Haloferax volcanii ptsI – Phosphoenolpyruvate-protein phosphotransferase

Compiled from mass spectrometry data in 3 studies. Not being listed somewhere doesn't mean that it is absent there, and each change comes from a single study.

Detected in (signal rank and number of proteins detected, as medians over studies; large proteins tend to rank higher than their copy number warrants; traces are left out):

- cultured cells — no. 130 of 2100 (2 studies, 88 to 170)

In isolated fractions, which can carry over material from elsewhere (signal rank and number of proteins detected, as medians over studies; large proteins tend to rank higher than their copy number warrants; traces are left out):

- cultured cells, soluble fraction — no. 260 of 2200 (1 study)
- cultured cells, membranes — no. 540 of 2200 (1 study)